Streptomyces coelicolor SCO4559 (Electron transfer oxidoreductase)

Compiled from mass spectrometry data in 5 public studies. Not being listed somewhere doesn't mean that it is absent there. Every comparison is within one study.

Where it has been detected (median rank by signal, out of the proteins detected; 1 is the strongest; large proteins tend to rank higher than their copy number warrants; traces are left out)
* cultured cells | no. 600 of 1900 (4 studies, 330 to 1300)

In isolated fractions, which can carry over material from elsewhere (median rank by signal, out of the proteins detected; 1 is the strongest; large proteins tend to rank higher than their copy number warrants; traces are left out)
* cultured cells, 70S ribosome fraction | no. 110 of 390 (1 study)

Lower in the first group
* Streptomyces coelicolor colonies grown on SFM agar | strain 2H1A vs wild type | 2.1-fold (n=3)